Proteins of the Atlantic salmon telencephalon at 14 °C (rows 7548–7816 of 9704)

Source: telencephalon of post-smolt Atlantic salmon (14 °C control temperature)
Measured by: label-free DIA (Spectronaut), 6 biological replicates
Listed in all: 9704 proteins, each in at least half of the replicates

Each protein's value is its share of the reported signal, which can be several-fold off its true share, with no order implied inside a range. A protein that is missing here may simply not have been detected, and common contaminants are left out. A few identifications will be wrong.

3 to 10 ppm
{"gene": "AIF1", "accession": "B5XGK1", "description": "Allograft inflammatory factor 1"}
{"gene": "ARSB", "accession": "C0HA16", "description": "Arylsulfatase B"}
{"gene": "bop1", "accession": "A0A1S3Q247", "description": "Ribosome biogenesis protein BOP1"}
{"gene": "bsdc1", "accession": "A0A1S3SNV8", "description": "BSD domain-containing protein 1 isoform X1"}
{"gene": "BUP1", "accession": "B9ELC8", "description": "Beta-ureidopropionase"}
{"gene": "clcb", "accession": "A0A1S3SWV3", "description": "Clathrin light chain"}
{"gene": "cldx", "accession": "B1H3N0", "description": "Claudin"}
{"gene": "CLUS", "accession": "C0H9Y2", "description": "Clusterin"}
{"gene": "cwc27", "accession": "A0A1S3KUP1", "description": "Peptidyl-prolyl cis-trans isomerase CWC27 homolog isoform X1"}
{"gene": "dcaf11", "accession": "A0A1S3Q9D0", "description": "DDB1- and CUL4-associated factor 11"}
{"gene": "dhx29", "accession": "A0A1S3LTC5", "description": "ATP-dependent RNA helicase DHX29"}
{"gene": "dmgdh", "accession": "A0A1S3LRM7", "description": "Dimethylglycine dehydrogenase, mitochondrial"}
{"gene": "dnajc9", "accession": "A0A1S3NEI6", "description": "DnaJ homolog subfamily C member 9"}
{"gene": "EDF1", "accession": "B5DGP7", "description": "Endothelial differentiation-related factor 1 homolog"}
{"gene": "eif4e1a", "accession": "B5DG04", "description": "Eukaryotic translation initiation factor 4E-1A"}
{"gene": "EXOS6", "accession": "B5XC68", "description": "Exosome complex exonuclease MTR3"}
{"gene": "EXOS7", "accession": "B5XER9", "description": "Exosome complex exonuclease RRP42"}
{"gene": "exosc1", "accession": "A0A1S3L4W3", "description": "Exosome complex component CSL4 isoform X2"}
{"gene": "exosc8", "accession": "A0A1S3L2R4", "description": "Exosome complex component RRP43"}
{"gene": "FABD", "accession": "C0HAS8", "description": "Malonyl CoA-acyl carrier protein transacylase, mitochondrial"}
{"gene": "fam171a1", "accession": "A0A1S3N0E2", "description": "protein FAM171A1"}
{"gene": "fam234a", "accession": "A0A1S3NFV3", "description": "Protein ITFG3 isoform X1"}
{"gene": "FBLN1", "accession": "B5X3N0", "description": "Fibulin-1"}
{"gene": "fbxw12", "accession": "A0A1S3MD89", "description": "F-box/WD repeat-containing protein 12"}
{"gene": "glmp", "accession": "C0HBB2", "description": "Glycosylated lysosomal membrane protein"}
{"gene": "hddc2", "accession": "A0A1S3S8B5", "description": "5'-deoxynucleotidase HDDC2"}
{"gene": "heatr5a", "accession": "A0A1S3RBP3", "description": "HEAT repeat-containing protein 5A isoform X1"}
{"gene": "irf-3", "accession": "C0HAD6", "description": "Interferon regulatory factor 3 isoform X2"}
{"gene": "khk", "accession": "A0A1S3RYN5", "description": "Ketohexokinase isoform X1"}
{"gene": "lace1", "accession": "A0A1S3S9G1", "description": "Lactation elevated protein 1"}
{"gene": "lgals8", "accession": "A0A1S3S764", "description": "Galectin"}
{"gene": "LOC100195238", "accession": "A0A1S3T0R1", "description": "RNA-binding protein 7 isoform X1"}
{"gene": "LOC100286654", "accession": "A0A1S3M6U3", "description": "peptidylprolyl isomerase"}
{"gene": "LOC100316613", "accession": "A0A1S3L820", "description": "Interferon promoter stimulating protein 1 isoform X1"}
{"gene": "LOC100380683", "accession": "A0A1S3KNK6", "description": "Synaptic vesicle glycoprotein 2B"}
{"gene": "LOC100380688", "accession": "A0A1S3P6S0", "description": "Calcium-dependent secretion activator 1 isoform X1"}
{"gene": "LOC106560260", "accession": "A0A1S3KIN7", "description": "OCIA domain-containing protein 1"}
{"gene": "LOC106560379", "accession": "A0A1S3KJ30", "description": "GDP-L-fucose synthase"}
{"gene": "LOC106561081", "accession": "A0A1S3KPE0", "description": "Nucleobindin-2-like"}
{"gene": "LOC106561215", "accession": "A0A1S3KP02", "description": "Inosine-5'-monophosphate dehydrogenase"}
{"gene": "LOC106561234", "accession": "A0A1S3KP25", "description": "C-Jun-amino-terminal kinase-interacting protein 2-like isoform X1"}
{"gene": "LOC106561290", "accession": "A0A1S3MKW9", "description": "Myb/SANT-like DNA-binding domain-containing protein"}
{"gene": "LOC106561533", "accession": "A0A1S3KRX6", "description": "Protein LSM14 homolog A-like isoform X1"}
{"gene": "LOC106562238", "accession": "A0A1S3KUZ4", "description": "THAP domain-containing protein 11-like"}
{"gene": "LOC106562322", "accession": "A0A1S3KV66", "description": "Cleavage and polyadenylation specificity factor subunit 7-like isoform X1"}
{"gene": "LOC106562348", "accession": "A0A1S3KVB2", "description": "Serine/threonine-protein kinase ULK3"}
{"gene": "LOC106562380", "accession": "A0A1S3KVI2", "description": "HEAT repeat-containing protein 3-like"}
{"gene": "LOC106562515", "accession": "A0A1S3KWD1", "description": "RILP-like protein 1 isoform X1"}
{"gene": "LOC106563702", "accession": "A0A1S3L219", "description": "RNA-binding protein 4-like"}
{"gene": "LOC106563797", "accession": "A0A1S3L3L1", "description": "Serine/threonine-protein kinase TAO1-like isoform X1"}
{"gene": "LOC106564826", "accession": "A0A1S3L7E7", "description": "Interferon regulatory factor 2-binding protein 2-B-like"}
{"gene": "LOC106564933", "accession": "A0A1S3L7I8", "description": "Protein phosphatase 1 regulatory subunit"}
{"gene": "LOC106565369", "accession": "A0A1S3LA73", "description": "Bromodomain-containing protein 3-like isoform X1"}
{"gene": "LOC106565453", "accession": "A0A1S3LAU1", "description": "LIM domain and actin-binding protein 1-like isoform X1"}
{"gene": "LOC106565587", "accession": "A0A1S3LBK7", "description": "protein polybromo-1-like"}
{"gene": "LOC106565723", "accession": "A0A1S3LCC7", "description": "Bactericidal permeability-increasing protein"}
{"gene": "LOC106565861", "accession": "A0A1S3LDN3", "description": "Guanine nucleotide-binding protein-like 3"}
{"gene": "LOC106565962", "accession": "A0A1S3LDU5", "description": "Forkhead box protein J3-like"}
{"gene": "LOC106566202", "accession": "A0A1S3LF26", "description": "Cullin-associated NEDD8-dissociated protein 1-like"}
{"gene": "LOC106566331", "accession": "A0A1S3LGR8", "description": "Monocarboxylate transporter 1-like"}
{"gene": "LOC106566370", "accession": "A0A1S3LFT0", "description": "RIMS-binding protein 2-like isoform X1"}
{"gene": "LOC106566786", "accession": "A0A1S3LII5", "description": "RBR-type E3 ubiquitin transferase"}
{"gene": "LOC106567020", "accession": "A0A1S3LKA1", "description": "non-specific serine/threonine protein kinase"}
{"gene": "LOC106567260", "accession": "A0A1S3LLV3", "description": "DnaJ homolog subfamily C member 11-like isoform X1"}
{"gene": "LOC106567408", "accession": "A0A1S3LM70", "description": "Calcium/calmodulin-dependent protein kinase kinase 1-like isoform X1"}
{"gene": "LOC106567509", "accession": "A0A1S3LMV6", "description": "SH3 and PX domain-containing protein 2B-like isoform X1"}
{"gene": "LOC106567637", "accession": "A0A1S3LP42", "description": "Hypoxia up-regulated protein 1-like isoform X1"}
{"gene": "LOC106567676", "accession": "A0A1S3LQ55", "description": "Nuclear pore complex protein Nup88-like"}
{"gene": "LOC106567810", "accession": "A0A1S3LPX2", "description": "DNA helicase"}
{"gene": "LOC106567888", "accession": "A0A1S3LQT1", "description": "Protein POF1B-like isoform X1"}
{"gene": "LOC106568328", "accession": "A0A1S3LT56", "description": "Enolase-phosphatase E1"}
{"gene": "LOC106568474", "accession": "A0A1S3LTX5", "description": "Potassium/sodium hyperpolarization-activated cyclic nucleotide-gated channel 1-like"}
{"gene": "LOC106568661", "accession": "A0A1S3LUX7", "description": "Tetratricopeptide repeat protein 19, mitochondrial-like"}
{"gene": "LOC106568989", "accession": "A0A1S3LWT9", "description": "Transcription initiation factor IIB"}
{"gene": "LOC106569366", "accession": "A0A1S3LZP4", "description": "Complement C2"}
{"gene": "LOC106569495", "accession": "A0A1S3LZZ2", "description": "Cytoplasmic dynein 1 intermediate chain 2-like isoform X1"}
{"gene": "LOC106569659", "accession": "A0A1S3M0Q3", "description": "Microtubule-associated protein 6 homolog"}
{"gene": "LOC106570056", "accession": "A0A1S3M2K9", "description": "Helicase SKI2W-like isoform X1"}
{"gene": "LOC106570147", "accession": "A0A1S3M412", "description": "Protein PRRC2A-like"}
{"gene": "LOC106570205", "accession": "A0A1S3M3H6", "description": "Proline-rich protein PRCC-like isoform X2"}
{"gene": "LOC106570231", "accession": "A0A1S3M411", "description": "Biogenesis of lysosome-related organelles complex 1 subunit 4-like"}
{"gene": "LOC106570809", "accession": "A0A1S3M786", "description": "Sulfotransferase"}
{"gene": "LOC106571331", "accession": "A0A1S3M979", "description": "Mitogen-activated protein kinase kinase kinase 7"}
{"gene": "LOC106571401", "accession": "A0A1S3MA77", "description": "E3 ubiquitin-protein ligase TRIM9-like isoform X1"}
{"gene": "LOC106571990", "accession": "A0A1S3MDK1", "description": "Leucine-rich repeat-containing protein 47-like"}
{"gene": "LOC106572101", "accession": "A0A1S3MDZ4", "description": "Laminin subunit beta-2-like isoform X1"}
{"gene": "LOC106572152", "accession": "A0A1S3MF13", "description": "N-terminal EF-hand calcium-binding protein 1-like"}
{"gene": "LOC106572444", "accession": "A0A1S3MGA6", "description": "Proteolipid protein 2-like"}
{"gene": "LOC106572945", "accession": "A0A1S3MIV0", "description": "Leucine-rich repeat-containing protein 16A-like"}
{"gene": "LOC106573240", "accession": "A0A1S3MK50", "description": "RBR-type E3 ubiquitin transferase"}
{"gene": "LOC106573403", "accession": "A0A1S3MLC2", "description": "SH3 and multiple ankyrin repeat domains protein 3-like isoform X1"}
{"gene": "LOC106574056", "accession": "A0A1S3MPC2", "description": "Calcium/calmodulin-dependent protein kinase type IV-like"}
{"gene": "LOC106574819", "accession": "A0A1S3MT33", "description": "Kalirin-like"}
{"gene": "LOC106575166", "accession": "A0A1S3MUX2", "description": "RNA-binding motif, single-stranded-interacting protein 1-like isoform X1"}
{"gene": "LOC106575224", "accession": "A0A1S3MVD4", "description": "aldehyde oxidase"}
{"gene": "LOC106575761", "accession": "A0A1S3MXI5", "description": "CCR4-NOT transcription complex subunit 10"}
{"gene": "LOC106575909", "accession": "A0A1S3MY12", "description": "Cullin-4A-like"}
{"gene": "LOC106576041", "accession": "A0A1S3MYV4", "description": "Acyl-coenzyme A thioesterase 5-like isoform X1"}
{"gene": "LOC106576169", "accession": "A0A1S3MZG7", "description": "Lipase maturation factor"}
{"gene": "LOC106576176", "accession": "A0A1S3MZG1", "description": "Protein SCO2 homolog, mitochondrial-like"}
{"gene": "LOC106576205", "accession": "A0A1S3MZS3", "description": "Filamin-C-like"}
{"gene": "LOC106576290", "accession": "A0A1S3N0L9", "description": "UPF0577 protein KIAA1324-like isoform X1"}
{"gene": "LOC106576351", "accession": "A0A1S3N0I8", "description": "Golgin subfamily B member 1-like isoform X1"}
{"gene": "LOC106576395", "accession": "A0A1S3N0Q4", "description": "Periodic tryptophan protein 1 homolog"}
{"gene": "LOC106576708", "accession": "A0A1S3N200", "description": "Uncharacterized protein LOC106576708"}
{"gene": "LOC106576813", "accession": "A0A1S3N2W8", "description": "Protein FAM45A-like"}
{"gene": "LOC106577060", "accession": "A0A1S3N5A9", "description": "procollagen-proline 4-dioxygenase"}
{"gene": "LOC106577493", "accession": "A0A1S3N6H7", "description": "VPS10 domain-containing receptor SorCS2-like isoform X1"}
{"gene": "LOC106577531", "accession": "A0A1S3N7S6", "description": "Basal cell adhesion molecule-like isoform X1"}
{"gene": "LOC106577584", "accession": "A0A1S3N720", "description": "DENN domain-containing protein 4C-like isoform X1"}
{"gene": "LOC106577906", "accession": "A0A1S3N9N6", "description": "Sentrin-specific protease 3-like"}
{"gene": "LOC106577932", "accession": "A0A1S3N9B7", "description": "Cerebellin-1-like"}
{"gene": "LOC106578468", "accession": "A0A1S3NBC9", "description": "U2 snRNP-associated SURP motif-containing protein-like isoform X1"}
{"gene": "LOC106578559", "accession": "A0A1S3NC17", "description": "Rho GTPase-activating protein 12-like isoform X1"}
{"gene": "LOC106578577", "accession": "A0A1S3NCQ5", "description": "Cadherin-10-like"}
{"gene": "LOC106579054", "accession": "A0A1S3NEY8", "description": "activating signal cointegrator 1 complex subunit 3-like"}
{"gene": "LOC106579221", "accession": "A0A1S3NG57", "description": "Uncharacterized protein zgc:112496"}
{"gene": "LOC106579370", "accession": "A0A1S3NHG3", "description": "Protein phosphatase 1 regulatory subunit 1B-like"}
{"gene": "LOC106580079", "accession": "A0A1S3NL80", "description": "Ubiquitin-associated protein 2-like isoform X1"}
{"gene": "LOC106580199", "accession": "A0A1S3NM34", "description": "Peptidyl-prolyl cis-trans isomerase"}
{"gene": "LOC106580283", "accession": "A0A1S3NMK2", "description": "BSD domain-containing protein 1-like"}
{"gene": "LOC106580416", "accession": "A0A1S3NNG7", "description": "Ras GTPase-activating-like protein IQGAP1 isoform X1"}
{"gene": "LOC106580625", "accession": "A0A1S3NQ28", "description": "ATP-binding cassette sub-family A member 2-like isoform X1"}
{"gene": "LOC106580659", "accession": "A0A1S3NPR1", "description": "Ras-related protein Rab-11A-like"}
{"gene": "LOC106581027", "accession": "A0A1S3NRX2", "description": "Breast carcinoma-amplified sequence 3-like"}
{"gene": "LOC106581415", "accession": "A0A1S3NU47", "description": "Metabotropic glutamate receptor 5-like isoform X3"}
{"gene": "LOC106582851", "accession": "A0A1S3P2M1", "description": "Serine/threonine-protein phosphatase 4 regulatory subunit 2-B-like isoform X1"}
{"gene": "LOC106583009", "accession": "A0A1S3P3J9", "description": "Solute carrier family 2, facilitated glucose transporter member 1-like"}
{"gene": "LOC106583045", "accession": "A0A1S3P3Z6", "description": "MAP7 domain-containing protein 1-like isoform X1"}
{"gene": "LOC106583676", "accession": "A0A1S3P7Q7", "description": "Phosphorylated CTD-interacting factor 1-like"}
{"gene": "LOC106584163", "accession": "A0A1S3PAK2", "description": "Uncharacterized protein KIAA1107-like isoform X1"}
{"gene": "LOC106584283", "accession": "A0A1S3PB84", "description": "Ras-specific guanine nucleotide-releasing factor RalGPS2-like isoform X1"}
{"gene": "LOC106584654", "accession": "A0A1S3PDD7", "description": "creatine kinase"}
{"gene": "LOC106584891", "accession": "A0A1S3PEF0", "description": "Tight junction protein ZO-2-like isoform X1"}
{"gene": "LOC106585087", "accession": "A0A1S3PF88", "description": "Ankyrin repeat and LEM domain-containing protein 2-like"}
{"gene": "LOC106585894", "accession": "A0A1S3PKG6", "description": "Aftiphilin-like isoform X1"}
{"gene": "LOC106586426", "accession": "A0A1S3PN82", "description": "CLIP-associating protein 1-like isoform X1"}
{"gene": "LOC106586439", "accession": "A0A1S3PPI7", "description": "Unconventional myosin-Ib-like isoform X1"}
{"gene": "LOC106587400", "accession": "A0A1S3PU66", "description": "Lysozyme G-like"}
{"gene": "LOC106587506", "accession": "A0A1S3PW38", "description": "Caprin-1-like isoform X2"}
{"gene": "LOC106587927", "accession": "A0A1S3PWL4", "description": "Immunoglobulin superfamily containing leucine-rich repeat protein 2-like"}
{"gene": "LOC106587979", "accession": "A0A1S3QLC8", "description": "Zinc finger protein 319-like"}
{"gene": "LOC106588060", "accession": "A0A1S3PX37", "description": "Golgi apparatus protein 1"}
{"gene": "LOC106588434", "accession": "A0A1S3PYX6", "description": "Protein FAM131B-like isoform X1"}
{"gene": "LOC106588658", "accession": "A0A1S3Q067", "description": "Nuclear inhibitor of protein phosphatase 1-like"}
{"gene": "LOC106588714", "accession": "A0A1S3Q0Q9", "description": "Adseverin-like"}
{"gene": "LOC106588805", "accession": "A0A1S3Q187", "description": "Chondroitin sulfate proteoglycan 5-like isoform X1"}
{"gene": "LOC106588839", "accession": "A0A1S3Q1E0", "description": "Collagen alpha-1(XVI) chain-like isoform X1"}
{"gene": "LOC106588893", "accession": "A0A1S3Q1Q0", "description": "Tubulointerstitial nephritis antigen-like"}
{"gene": "LOC106588976", "accession": "A0A1S3Q2C6", "description": "Alpha-catulin-like isoform X1"}
{"gene": "LOC106589086", "accession": "A0A1S3Q2X0", "description": "Cytosolic 5'-nucleotidase 1A-like"}
{"gene": "LOC106589157", "accession": "A0A1S3Q2X6", "description": "CUB and sushi domain-containing protein 2-like"}
{"gene": "LOC106590126", "accession": "A0A1S3Q8D2", "description": "GTPase IMAP family member 4-like"}
{"gene": "LOC106590200", "accession": "A0A1S3Q905", "description": "ADP-ribosyl cyclase/cyclic ADP-ribose hydrolase"}
{"gene": "LOC106590901", "accession": "A0A1S3QC44", "description": "Protein phosphatase 1F-like"}
{"gene": "LOC106591124", "accession": "A0A1S3QD74", "description": "Histone deacetylase 4-like isoform X1"}
{"gene": "LOC106591203", "accession": "A0A1S3QD62", "description": "Protein tyrosine phosphatase type IVA 3-like"}
{"gene": "LOC106591225", "accession": "A0A1S3QDJ6", "description": "2-aminoethanethiol dioxygenase-like"}
{"gene": "LOC106591823", "accession": "A0A1S3QF37", "description": "Acetyl-coenzyme A synthetase, cytoplasmic-like"}
{"gene": "LOC106592035", "accession": "A0A1S3QGA9", "description": "TNF receptor-associated factor 6-like"}
{"gene": "LOC106592046", "accession": "A0A1S3QGC3", "description": "Magnesium transporter protein 1-like"}
{"gene": "LOC106592481", "accession": "A0A1S3QH10", "description": "Sister chromatid cohesion protein PDS5 homolog A-like"}
{"gene": "LOC106593439", "accession": "A0A1S3QJS3", "description": "Deoxynucleoside triphosphate triphosphohydrolase SAMHD1-like"}
{"gene": "LOC106593509", "accession": "A0A1S3QJX2", "description": "DOMON domain-containing protein FRRS1L-like"}
{"gene": "LOC106593805", "accession": "A0A1S3QMR6", "description": "Pre-mRNA 3'-end-processing factor FIP1-like"}
{"gene": "LOC106593808", "accession": "A0A1S3QKU5", "description": "Neuroblastoma-amplified sequence-like"}
{"gene": "LOC106594165", "accession": "A0A1S3QMP6", "description": "Vimentin A1-like"}
{"gene": "LOC106595429", "accession": "A0A1S3QRF5", "description": "Cdc42-interacting protein 4 homolog isoform X1"}
{"gene": "LOC106598932", "accession": "A0A1S3QZ97", "description": "Gelsolin-like"}
{"gene": "LOC106599097", "accession": "A0A1S3R0F8", "description": "Latrophilin-3-like"}
{"gene": "LOC106599107", "accession": "A0A1S3QZW3", "description": "Complement C1q-like protein 2"}
{"gene": "LOC106600488", "accession": "A0A1S3R675", "description": "Phosphatidylinositol-4,5-bisphosphate 4-phosphatase"}
{"gene": "LOC106600572", "accession": "A0A1S3R572", "description": "Calmodulin-regulated spectrin-associated protein 2-like isoform X1"}
{"gene": "LOC106600891", "accession": "A0A1S3R8P1", "description": "GTPase IMAP family member 8-like"}
{"gene": "LOC106600995", "accession": "A0A1S3R8Y3", "description": "C-type mannose receptor 2-like isoform X1"}
{"gene": "LOC106601024", "accession": "A0A1S3R7K8", "description": "Phosphoinositide phospholipase C"}
{"gene": "LOC106601055", "accession": "A0A1S3R997", "description": "Integrator complex subunit 1-like"}
{"gene": "LOC106601086", "accession": "A0A1S3R7X8", "description": "E3 ubiquitin-protein ligase"}
{"gene": "LOC106601228", "accession": "A0A1S3R9E0", "description": "Casein kinase I isoform epsilon"}
{"gene": "LOC106601252", "accession": "A0A1S3R8V7", "description": "Histone deacetylase"}
{"gene": "LOC106601319", "accession": "A0A1S3S4B4", "description": "HMG box-containing protein 4-like"}
{"gene": "LOC106601482", "accession": "A0A1S3RBR9", "description": "Protein shisa-6 homolog isoform X1"}
{"gene": "LOC106601569", "accession": "A0A1S3RB44", "description": "Syntaxin-binding protein 6-like isoform X1"}
{"gene": "LOC106602032", "accession": "A0A1S3RCV1", "description": "Mannose-binding protein C-like"}
{"gene": "LOC106602305", "accession": "A0A1S3SL31", "description": "PC4 and SFRS1-interacting protein-like"}
{"gene": "LOC106602690", "accession": "A0A1S3RGH0", "description": "Plasma protease C1 inhibitor-like"}
{"gene": "LOC106602950", "accession": "A0A1S3RGQ9", "description": "NHS-like protein 2"}
{"gene": "LOC106603355", "accession": "A0A1S3RKR3", "description": "AFG1 like ATPase a isoform X1"}
{"gene": "LOC106603396", "accession": "A0A1S3RL07", "description": "Connector enhancer of kinase suppressor of ras 2-like isoform X1"}
{"gene": "LOC106603571", "accession": "A0A1S3RKU6", "description": "Pigment epithelium-derived factor-like"}
{"gene": "LOC106603746", "accession": "A0A1S3RLS8", "description": "Double C2-like domain-containing protein"}
{"gene": "LOC106603934", "accession": "A0A1S3RN16", "description": "Calcium/calmodulin-dependent protein kinase kinase 1-like isoform X1"}
{"gene": "LOC106604216", "accession": "A0A1S3RP86", "description": "Glutamate receptor"}
{"gene": "LOC106604230", "accession": "A0A1S3RPI1", "description": "Septin"}
{"gene": "LOC106604462", "accession": "A0A1S3RQP1", "description": "Ecto-NOX disulfide-thiol exchanger 2-like isoform X1"}
{"gene": "LOC106604567", "accession": "A0A1S3RSJ1", "description": "TBC1 domain family member 9B-like isoform X1"}
{"gene": "LOC106604953", "accession": "A0A1S3RUS2", "description": "Histone deacetylase"}
{"gene": "LOC106605105", "accession": "A0A1S3RUD3", "description": "Cytochrome P450 4B1-like isoform X1"}
{"gene": "LOC106605724", "accession": "A0A1S3RYT3", "description": "Zinc-binding protein A33-like"}
{"gene": "LOC106606301", "accession": "A0A1S3S1A0", "description": "Protein HID1-like"}
{"gene": "LOC106606875", "accession": "A0A1S3S383", "description": "CD2 antigen cytoplasmic tail-binding protein 2-like"}
{"gene": "LOC106607220", "accession": "A0A1S3S4Z2", "description": "Phosphodiesterase"}
{"gene": "LOC106607338", "accession": "A0A1S3S5S2", "description": "integrator complex subunit 1-like"}
{"gene": "LOC106607600", "accession": "A0A1S3S745", "description": "Adenosine 3'-phospho 5'-phosphosulfate transporter 1-like isoform X1"}
{"gene": "LOC106607849", "accession": "A0A1S3S8T1", "description": "DnaJ homolog subfamily C member 5-like isoform X1"}
{"gene": "LOC106608140", "accession": "A0A1S3SAI6", "description": "MAM domain-containing glycosylphosphatidylinositol anchor protein 2-like isoform X1"}
{"gene": "LOC106608213", "accession": "A0A1S3SAX2", "description": "Gephyrin-like isoform X1"}
{"gene": "LOC106608433", "accession": "A0A1S3SBW9", "description": "Fibrinogen alpha chain-like"}
{"gene": "LOC106608577", "accession": "A0A1S3SCH9", "description": "Neurofilament medium polypeptide-like"}
{"gene": "LOC106608923", "accession": "A0A1S3SE48", "description": "Collagen alpha-6(IV) chain-like isoform X1"}
{"gene": "LOC106608956", "accession": "A0A1S3SEE2", "description": "Sentrin-specific protease 3-like"}
{"gene": "LOC106608997", "accession": "A0A1S3SEM9", "description": "Probable low-specificity L-threonine aldolase 2"}
{"gene": "LOC106609199", "accession": "A0A1S3SFS4", "description": "Neural Wiskott-Aldrich syndrome protein-like isoform X1"}
{"gene": "LOC106609740", "accession": "A0A1S3SIL9", "description": "Neuron navigator 3-like isoform X1"}
{"gene": "LOC106609801", "accession": "A0A1S3SIX3", "description": "YEATS domain-containing protein 4"}
{"gene": "LOC106609909", "accession": "A0A1S3SJB1", "description": "Choline transporter-like protein"}
{"gene": "LOC106610209", "accession": "A0A1S3SKL5", "description": "SWI/SNF-related matrix-associated actin-dependent regulator of chromatin subfamily A member 5-like"}
{"gene": "LOC106610626", "accession": "A0A1S3SMF1", "description": "Echinoderm microtubule-associated protein-like 1 isoform X1"}
{"gene": "LOC106610664", "accession": "A0A1S3SML8", "description": "peptide-methionine (S)-S-oxide reductase"}
{"gene": "LOC106610685", "accession": "A0A1S3SMQ7", "description": "Peptidase M20 domain-containing protein 2"}
{"gene": "LOC106610714", "accession": "A0A1S3SMX4", "description": "Kinesin-like protein KIF13B isoform X1"}
{"gene": "LOC106611166", "accession": "A0A1S3SQD3", "description": "Sodium/potassium/calcium exchanger 4-like isoform X1"}
{"gene": "LOC106611523", "accession": "A0A1S3SSG8", "description": "Chloride intracellular channel protein"}
{"gene": "LOC106611549", "accession": "A0A1S3SSK7", "description": "Prominin-1-A-like isoform X1"}
{"gene": "LOC106611674", "accession": "A0A1S3STC1", "description": "Selenoprotein H-like"}
{"gene": "LOC106611718", "accession": "A0A1S3STN0", "description": "Sodium/hydrogen exchanger"}
{"gene": "LOC106612102", "accession": "A0A1S3SVR4", "description": "Cathepsin F-like isoform X1"}
{"gene": "LOC106612137", "accession": "A0A1S3SW07", "description": "RING-type E3 ubiquitin transferase"}
{"gene": "LOC106612194", "accession": "A0A1S3SWB3", "description": "Myelin proteolipid protein-like isoform X1"}
{"gene": "LOC106612425", "accession": "A0A1S3SXF1", "description": "Hepatocyte cell adhesion molecule-like"}
{"gene": "LOC106613083", "accession": "A0A1S3T1J1", "description": "A-kinase anchor protein 1, mitochondrial-like isoform X1"}
{"gene": "LOC106613885", "accession": "A0A1S3T662", "description": "methylcrotonoyl-CoA carboxylase"}
{"gene": "ltn1", "accession": "A0A1S3L3E2", "description": "E3 ubiquitin-protein ligase listerin"}
{"gene": "lyric", "accession": "A0A1S3NEB6", "description": "LYRIC protein isoform X1"}
{"gene": "lyrm7", "accession": "A0A1S3MD19", "description": "Complex III assembly factor LYRM7"}
{"gene": "map3k10", "accession": "A0A1S3SXT8", "description": "Mitogen-activated protein kinase kinase kinase"}
{"gene": "MK03", "accession": "C0H802", "description": "Mitogen-activated protein kinase"}
{"gene": "mlc1", "accession": "A0A1S3MLJ2", "description": "Membrane protein MLC1"}
{"gene": "mmrn2", "accession": "A0A1S3N2F1", "description": "Multimerin-2"}
{"gene": "MRE11", "accession": "B5X1E1", "description": "Double-strand break repair protein"}
{"gene": "mrpl3", "accession": "A0A1S3Q179", "description": "39S ribosomal protein L3, mitochondrial"}
{"gene": "MST4", "accession": "B5X318", "description": "Serine/threonine-protein kinase 26-like"}
{"gene": "mtif3", "accession": "A0A1S3RI51", "description": "Translation initiation factor IF-3, mitochondrial"}
{"gene": "NEL", "accession": "B5X2Q4", "description": "NEL"}
{"gene": "nle1", "accession": "A0A1S3Q944", "description": "Notchless protein homolog 1"}
{"gene": "paip1", "accession": "A0A1S3NPA8", "description": "Polyadenylate-binding protein-interacting protein 1"}
{"gene": "pin4", "accession": "A0A1S3RRC7", "description": "Peptidyl-prolyl cis-trans isomerase"}
{"gene": "POMC", "accession": "E1CBF8", "description": "Pro-opiomelanocortin A2"}
{"gene": "ppp1r13l", "accession": "A0A1S3T378", "description": "RelA-associated inhibitor"}
{"gene": "PSMB10", "accession": "A7KII5", "description": "Proteasome subunit beta"}
{"gene": "psmb9-a", "accession": "Q9DD33", "description": "Proteasome subunit beta type-9"}
{"gene": "qtrtd1", "accession": "A0A1S3QAL7", "description": "Queuine tRNA-ribosyltransferase accessory subunit 2"}
{"gene": "RAYL", "accession": "B5XD24", "description": "GTP-binding protein RAY-like"}
{"gene": "RT35", "accession": "B5XBS7", "description": "28S ribosomal protein S35, mitochondrial"}
{"gene": "sirt6", "accession": "A0A1S3R385", "description": "NAD-dependent protein deacetylase sirtuin-6 isoform X1"}
{"gene": "slc30a5", "accession": "A0A1S3L026", "description": "Zinc transporter"}
{"gene": "sorbs2", "accession": "A0A1S3SVA8", "description": "Sorbin and SH3 domain-containing protein 2 isoform X1"}
{"gene": "spata18", "accession": "A0A1S3P9Z5", "description": "Mitochondria-eating protein"}
{"gene": "ssu72l", "accession": "B5DG63", "description": "RNA polymerase II subunit A C-terminal domain phosphatase SSU72"}
{"gene": "tgfbi", "accession": "A0A1S2X0R2", "description": "Transforming growth factor-beta-induced protein ig-h3 precursor"}
{"gene": "THOC4", "accession": "B5XE82", "description": "THO complex subunit 4"}
{"gene": "TIP41", "accession": "B2XBN7", "description": "TIP41-like protein"}
{"gene": "TM163", "accession": "B5X211", "description": "Transmembrane protein 163"}
{"gene": "ttc37", "accession": "A0A1S3PKB1", "description": "Tetratricopeptide repeat protein 37"}
{"gene": "vars2", "accession": "A0A1S3Q2K4", "description": "Valine--tRNA ligase"}
{"gene": "vps50", "accession": "A0A1S3M4W2", "description": "Syndetin isoform X1"}
{"gene": "wdr46", "accession": "A0A1S3LIF5", "description": "WD repeat-containing protein 46"}
{"gene": "zc3h18", "accession": "A0A1S3KN44", "description": "Zinc finger CCCH domain-containing protein 18"}
{"gene": "zn576", "accession": "A0A1S3RX79", "description": "Zinc finger protein 576 isoform X1"}